Title: 2-arachidonoylglycerol hydrolase ABHD12 (Dmel\CG15111) in Drosophila melanogaster [A1ZBH3]

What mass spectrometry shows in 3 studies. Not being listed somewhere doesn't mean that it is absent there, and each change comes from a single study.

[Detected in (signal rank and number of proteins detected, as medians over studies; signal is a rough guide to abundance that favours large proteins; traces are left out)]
• testis | rank 2400 of 5700 (1 study)
• prepupa | rank 4500 of 6900 (1 study)

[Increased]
• P. entomophila infection (16 h) vs uninfected, in dissected guts of adult female Drosophila melanogaster: 1.6x (n=5)